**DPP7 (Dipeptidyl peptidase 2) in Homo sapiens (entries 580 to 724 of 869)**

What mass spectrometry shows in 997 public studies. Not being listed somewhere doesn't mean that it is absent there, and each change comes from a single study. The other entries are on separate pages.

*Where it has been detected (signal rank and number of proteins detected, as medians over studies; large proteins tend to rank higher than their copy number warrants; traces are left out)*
• HEK293 cells  rank 5900 of 9200 (3 studies, 5300 to 6300)
• embryonic stem cells  rank 6100 of 9000 (1 study)
• 1321N1 cells  rank 7600 of 11000 (1 study)

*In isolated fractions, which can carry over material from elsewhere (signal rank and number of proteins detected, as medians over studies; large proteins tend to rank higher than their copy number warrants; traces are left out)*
• K562 cells, lysosomes  rank 10 of 3700 (1 study)
• A549 cells, late endosomes (Homo sapiens with Influenza A virus)  rank 47 of 7200 (1 study)
• Jurkat cells, extracellular vesicles  rank 100 of 4600 (1 study)
• K562 cells, lysosomal insoluble fraction  rank 120 of 3600 (1 study)
• A549 cells, early endosomes (Homo sapiens with Influenza A virus)  rank 280 of 7400 (1 study)
• urine, extracellular vesicles  rank 160 of 1700 (5 studies, 43 to 340)
• HCC4018 cells, culture medium  rank 170 of 1500 (1 study)
• MIA PaCa-2 cells, culture medium  rank 150 of 1100 (1 study)
• IMR-90 cells, lysosomes  rank 190 of 1300 (1 study)
• adipocytes, culture medium  rank 230 of 1600 (1 study)
• DiFi cells, supermeres  rank 210 of 1100 (2 studies, 97 to 330)
• myeloma plasma cells, cell surface  rank 290 of 2000 (1 study)
• SiHa cells, cytoplasm  rank 330 of 2200 (1 study)
• PANC-1 cells, culture medium  rank 260 of 1200 (1 study)
• K562 cells, mitochondria insoluble fraction  rank 400 of 2700 (1 study)
• LS1034 cells, culture medium  rank 600 of 5700 (1 study)
• substantia nigra pars compacta, neuromelanin granules  rank 270 of 1200 (1 study)
• nasal epithelial cells, mucus  rank 500 of 4000 (1 study)
• bronchoalveolar lavage fluid, depleted of abundant proteins  rank 350 of 1700 (1 study)
• engineered vascular tissue, soluble extract  rank 820 of 8100 (1 study)
• substantia nigra, neuromelanin granules  rank 390 of 1800 (1 study)
• angular gyrus, sarkosyl-insoluble fraction  rank 580 of 4000 (1 study)
• PLB-985 cells, extracellular vesicles  rank 360 of 1500 (1 study)
• PLB-985 cells, extracellular vesicles (Homo sapiens with Aspergillus fumigatus)  rank 360 of 1500 (1 study)
• MDA-MB-231 cells, culture medium  rank 490 of 2700 (1 study)
• cerebrospinal fluid, depleted of abundant proteins  rank 380 of 1400 (2 studies, 210 to 540)
• LNCaP cells, extracellular vesicles  rank 620 of 3800 (1 study)
• bronchial epithelial cells, mucus  rank 630 of 4000 (1 study)
• cerebrospinal fluid, bead-enriched fraction  rank 400 of 1500 (1 study)
• MOLM-13 cells, mitochondria  rank 480 of 2100 (1 study)
• skin, amyloid fibril extract  rank 460 of 1900 (1 study)
• Caco-2 cells, culture medium  rank 500 of 2100 (2 studies, 480 to 520)
• HT-29 cells, culture medium  rank 520 of 2200 (1 study)
• retina, lysis buffer extract  rank 790 of 4400 (1 study)
• 3D bone model, culture medium  rank 590 of 2300 (1 study)
• RKO cells, culture medium  rank 580 of 2200 (1 study)
• RPMI 8226 cells, cell surface  rank 610 of 2400 (1 study)
• NBL-S cells, plasma membrane  rank 880 of 4800 (1 study)
• HCT116 cells, cytoplasm  rank 760 of 3200 (1 study)
• BV-173 cells, cell surface  rank 680 of 2500 (1 study)
• colorectal cancer cell lines, culture medium  rank 890 of 4100 (1 study)
• retinal pigment epithelium, mitochondria-enriched fraction  rank 890 of 4100 (1 study)
• kidney organoids, extracellular matrix  rank 830 of 3500 (1 study)
• white matter, extracellular vesicles  rank 880 of 3500 (1 study)
• U2OS cells, mitochondrial membranes  rank 930 of 3600 (1 study)
• HCT116 cells, membranes  rank 970 of 3800 (1 study)
• SK-N-BE(2)-C cells, plasma membrane  rank 1100 of 4900 (1 study)
• K562 cells, mitochondria  rank 920 of 3100 (1 study)
• HBEC34-KT cells, culture medium  rank 1200 of 5000 (1 study)
• cancer-associated fibroblasts, culture medium  rank 1100 of 4100 (1 study)
• IMR-90 cells, soluble fraction  rank 1500 of 7100 (1 study)
• foreskin fibroblasts, cytoplasm  rank 1400 of 5900 (1 study)
• pancreatic cancer cell lines, culture medium  rank 1200 of 4100 (1 study)
• spinal cord, synaptoneurosomes  rank 1400 of 5500 (1 study)
• SW480 cells, culture medium  rank 1400 of 5100 (1 study)

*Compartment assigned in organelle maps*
• lysosome  U2OS cells, MRC-5 cells, fibroblasts, HFFF2 cells, liver, SGBS adipocytes, iNeurons, CFBE41o- cells, A549 cells

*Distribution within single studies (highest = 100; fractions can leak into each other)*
• prostate cancer cell lines 100, bone cancer cell lines 52, skin cancer cell lines 41, central nervous system cancer cell lines 39, down to soft tissue cancer cell lines 11
• HCC1419 cells 100, T47D cells 43, MCF7 cells 41, BT-20 cells 36, down to SUM149PT cells 22
• MDA-MB-453 cells 100, SUM185PE cells 83, HCC2157 cells 59, HCC1599 cells 48, down to BT-549 cells 32
• Kupffer cells 100, hepatocytes 63, hepatic stellate cells 24, liver sinusoidal endothelial cells 21
• foreskin fibroblasts 100, embryoid bodies 15, induced pluripotent stem cells 11
• foreskin fibroblasts 100, embryoid bodies 70, embryonic stem cells 36
• foreskin fibroblasts 100, embryoid bodies 43, embryonic stem cells 33
• BV-173 cells cell surface 100, TOM-1 cells cell surface 72, SUP-B15 cells cell surface 30, BEL-1 cells cell surface 11, down to KOPN-8 cells cell surface 5
• MM1 cells 100, HL-60 cells 67, ML-2 cells 53, MV4-11 cells 42, down to OCI-AML2 cells 7
• G-361 cells 100, SK-MEL-1 cells 72, SH-4 cells 64, A375 cells 51, down to SK-MEL-3 cells 3
• COG-LL-394h cells 100, COG-LL-355h cells 85, TALL-104 cells 69, TMD5 cells 60, down to HPB-ALL cells 15
• TT cells 100, KYSE-270 cells 15, SU.86.86 cells 8, COR-L24 cells 2
• HCT116 cells 100, RPE1 cells 75, U2OS cells 41, HEK293T cells 6
• MCF7 cells 100, K562 cells 55, SK-MEL-147 cells 45, SK-MEL-2 cells 39, down to NCI-H2030 cells 9
• HPAC cells 100, MIA PaCa-2 cells 75, SW1990 cells 48, PANC-1 cells 47, down to Panc 10.05 cells 12
• LNCaP cells 100, MCF7 cells 7, Jurkat cells 6, RKO cells 5, down to GAMG cells 1
• NBL-S cells 100, SH-SY5Y cells 46
• KURAMOCHI cells 100, OVSAHO cells 43, NIH:OVCAR-3 cells 41, CaOV3 cells 33, down to IGROV1 cells 8
• fractions of neural stem cells: cytosol 100, whole 95, nucleus 44
• NOMO-1 cells 100, MOLM-16 cells 47, K562 cells 36
• MCF10A cells 100, MDA-MB-231 cells 9, BT-549 cells 1
• fractions of MDA-MB-231 cells: motile vesicles 100, large extracellular vesicles 94, blebbisomes 90, small extracellular vesicles 34

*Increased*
• 6 Gy irradiation (48 h) vs untreated, in PBRM1 knockout cells [human 1BR3-hTERT immortalized fibroblasts]: 2.1-fold (n=2)
• 22Rv1 prostate cancer cells vs benign RWPE-1 cells, both in MEM [human 22Rv1 prostate cancer cells vs human RWPE-1 benign prostate epithelial cells]: 4.8-fold (n=3)
• actinomycin D + nutlin-3a vs untreated [human A549 lung carcinoma cells (lysate)]: 1.9-fold (n=3)
• bleomycin (60 ug/mL, 72 h) vs DMSO control [human A549 lung adenocarcinoma cells]: 1.7-fold (n=5)
• doxycycline-induced EWSR1-FLI1 knockdown vs untreated [human A673 Ewing sarcoma cells with doxycycline-inducible EWSR1-FLI1 shRNA]: 1.7-fold (n=3)
• about 31-33 weeks vs about 20 weeks of gestation [albumin-depleted amniotic fluid from pregnant women]: 2.1-fold (n=7)
• osteogenic induction for 14 days vs growth medium (day 0), mock control cells [human ASC/TERT1 adipose-derived mesenchymal stem cells carrying an empty vector]: 1.5-fold (n=3)
• 100 µM paraquat (24 h) vs untreated [primary human brain microvascular endothelial cells expanded in culture]: 2.2-fold (n=3)
• hESC-macrophage engraftment vs no macrophages, day 3 [engineered cardiac microtissues from human embryonic stem cell-derived cardiomyocytes and fibroblasts]: 3-fold (n=7)
• hESC-macrophage engraftment vs no macrophages, day 14 [engineered cardiac microtissues from human embryonic stem cell-derived cardiomyocytes and fibroblasts]: 1.9-fold (n=9)
• TWS119 (7 µmol/L) vs DMSO [chronically stimulated human primary CD8+ T cells expanded in culture]: 2.4-fold (n=3)
• day 43 vs day 0 of differentiation [human cerebral organoids derived from stem cells]: 1.4-fold (n=4)
• day 70 vs day 0 of differentiation [human cerebral organoids derived from stem cells]: 1.7-fold (n=4)
• day 120 vs day 0 of differentiation [human cerebral organoids derived from stem cells]: 2.1-fold (n=4)
• wild-type anastellin (30 µM, 24 h) vs untreated [conditioned basal media from primary human coronary artery smooth muscle cells]: 2.3-fold (n=3)
• cortical organoids (IDMA medium) vs undifferentiated iPSCs [10-week cortical organoids differentiated from human induced pluripotent stem cells vs human induced pluripotent stem cells (UCLiOO017-A-1 line)]: quantified only in IDMA organoid (n=3)
• cortical organoids (BrainPhys medium) vs undifferentiated iPSCs [10-week cortical organoids differentiated from human induced pluripotent stem cells vs human induced pluripotent stem cells (UCLiOO017-A-1 line)]: quantified only in BrainPhys organoid (n=3)
• 30 days of differentiation vs undifferentiated stem cells [human neocortex-derived neuroepithelial stem cell cultures]: 7.4-fold (n=3)
• 60 days of differentiation vs undifferentiated stem cells [human neocortex-derived neuroepithelial stem cell cultures]: 18-fold (n=3)
• 90 days of differentiation vs undifferentiated stem cells [human neocortex-derived neuroepithelial stem cell cultures]: 17-fold (n=3)
• 120 days of differentiation vs undifferentiated stem cells [human neocortex-derived neuroepithelial stem cell cultures]: 24-fold (n=2)
• 3D bioreactor vs 2D plate culture, exomeres [conditioned medium of human DiFi colorectal cancer cells]: 4.3-fold (n=3)
• 3D bioreactor vs 2D plate culture, supermeres [conditioned medium of human DiFi colorectal cancer cells]: 3.6-fold (n=3)
• embryoid bodies vs iPSCs [embryoid bodies differentiated from human hi12 iPSCs vs human hi12 induced pluripotent stem cells]: 1.3-fold (n=3)
• embryoid body differentiation vs undifferentiated stem cells [embryoid bodies differentiated from human H9 embryonic stem cells vs human H9 embryonic stem cells]: 1.9-fold (n=3)
• doxycycline-induced EWSR1-FLI1 knockdown vs untreated [human EW-1 Ewing sarcoma cells with doxycycline-inducible EWSR1-FLI1 shRNA]: 1.8-fold (n=3)
• doxycycline-induced EWSR1-FLI1 knockdown vs untreated [human EW-22 Ewing sarcoma cells with doxycycline-inducible EWSR1-FLI1 shRNA]: 1.8-fold (n=3)
• YRDC knockdown vs control knockdown, both in high threonine medium [human GSC456 glioblastoma stem cells]: 1.4-fold (n=4)
• gefitinib-resistant HCC827/GR vs parental HCC827 [human HCC827 lung adenocarcinoma cells]: 1.7-fold (n=3)
• hypoxia (1% O2, 1 week) vs normoxia (21% O2) [human HEK293 wild-type cells]: 1.9-fold (n=3)
• HNF4A DNA-binding domain deletion vs wild type, at day 9 [hepatic progenitor cells (day 9 of differentiation) derived from human embryonic stem cells]: 2.5-fold (n=4)
• HNF4A SUMO consensus motif mutant (K365R, D367A) vs wild type, at day 9 [hepatic progenitor cells (day 9 of differentiation) derived from human embryonic stem cells]: 1.9-fold (n=4)
• narciclasine (24 h) vs DMSO [human HMC3 microglial cells]: 1.9-fold (n=3)
• PHD2 and GSTP1 double knockout vs control [human HT29 colorectal cancer cells]: 2.1-fold (n=3)
• ionizing radiation-induced senescence vs proliferating cells [human hTERT RPE-1 retinal pigment epithelial cells]: 3.5-fold (n=4)
• replicative senescent vs proliferative [NP-40-soluble fraction of human IMR90 lung fibroblasts]: 1.9-fold (n=4)
• replicative senescent vs proliferative, both ATP-supplemented [NP-40-soluble fraction of human IMR90 lung fibroblasts]: 1.9-fold (n=4)
• replicative senescent vs proliferative [total lysate of human IMR90 lung fibroblasts]: 1.7-fold (n=4)
• Inflachromene (5 days) vs untreated [proliferative early-passage human IMR90 lung fibroblasts]: 1.9-fold (n=3)
• serum starvation (0.01% FBS, 1 day) vs complete medium [proliferative early-passage human IMR90 lung fibroblasts]: 1.7-fold (n=3)
• induced hepatocytes vs iPSCs, both control [induced hepatocytes differentiated from human iPSCs in culture vs human induced pluripotent stem cells]: 9.8-fold (n=5)
• day 4 vs day 0 of neuronal differentiation [H9 human embryonic stem cells differentiating into induced neurons by NGN2 induction]: 1.4-fold (n=2)
• day 6 vs day 0 of neuronal differentiation [H9 human embryonic stem cells differentiating into induced neurons by NGN2 induction]: 2.1-fold (n=2)
• day 8 vs day 0 of neuronal differentiation [H9 human embryonic stem cells differentiating into induced neurons by NGN2 induction]: 3.5-fold (n=2)
• day 10 vs day 0 of neuronal differentiation [H9 human embryonic stem cells differentiating into induced neurons by NGN2 induction]: 5-fold (n=2); this study has 2 more such comparisons
• day 7 of neuronal induction vs undifferentiated iPSCs [human iPSC-derived cells carrying doxycycline-inducible NGN2, cultured feeder-free]: 4.9-fold (n=3)
• day 14 of neuronal induction vs undifferentiated iPSCs [human iPSC-derived cells carrying doxycycline-inducible NGN2, cultured feeder-free]: 9.5-fold (n=3)
• day 60 vs day 5 of maturation, wild type [human iPSC-derived cardiomyocytes]: 14-fold (n=3)
• day 60 vs day 5 of maturation, cTnC D65A mutant [human iPSC-derived cardiomyocytes]: 24-fold (n=3)
• day 17 of differentiation vs day 0 [human induced pluripotent stem cells differentiated into keratinocytes in culture]: 3.7-fold (n=5)
• day 7 of neuronal differentiation vs undifferentiated iPSCs [human KOLF2.1J iPSCs differentiated into neurons in culture]: 3.2-fold (n=5)
• day 14 of neuronal differentiation vs undifferentiated iPSCs [human KOLF2.1J iPSCs differentiated into neurons in culture]: 2.5-fold (n=5)
• day 21 of neuronal differentiation vs undifferentiated iPSCs [human KOLF2.1J iPSCs differentiated into neurons in culture]: 3.7-fold (n=5)
• day 28 of neuronal differentiation vs undifferentiated iPSCs [human KOLF2.1J iPSCs differentiated into neurons in culture]: 4.3-fold (n=5)
• day 9 of differentiation vs day 0 iPSCs [human Ff-I01 iPSCs differentiated into hepatocyte-like cells in 2D culture]: 2.2-fold (n=3)
• day 11 of differentiation vs day 0 iPSCs [human Ff-I01 iPSCs differentiated into hepatocyte-like cells in 2D culture]: 4.2-fold (n=3)
• day 13 of differentiation vs day 0 iPSCs [human Ff-I01 iPSCs differentiated into hepatocyte-like cells in 2D culture]: 7.4-fold (n=3)
• day 17 of differentiation vs day 0 iPSCs [human Ff-I01 iPSCs differentiated into hepatocyte-like cells in 2D culture]: 34-fold (n=2)
• day 21 of differentiation vs day 0 iPSCs [human Ff-I01 iPSCs differentiated into hepatocyte-like cells in 2D culture]: 32-fold (n=3)
• PMA vs untreated, in SNORD127-inactivated cells [human K562 cells with SNORD127 gene inactivated]: 1.9-fold (n=3)
• PMA vs untreated, in SNORD91A-inactivated cells [human K562 cells with SNORD91A gene inactivated]: 2.1-fold (n=4)
• chromophobe renal cell carcinoma tumour vs adjacent healthy kidney tissue [adjacent non-tumour kidney tissue from patients with chromophobe renal cell carcinoma]: 3.4-fold (n=10)
• differentiation day 1 (24 h) vs proliferating myoblasts (day -1) [immortalized human KM155C25 skeletal muscle satellite cells]: 1.5-fold (n=3)
• differentiation day 2 (48 h) vs proliferating myoblasts (day -1) [immortalized human KM155C25 skeletal muscle satellite cells]: 2-fold (n=3)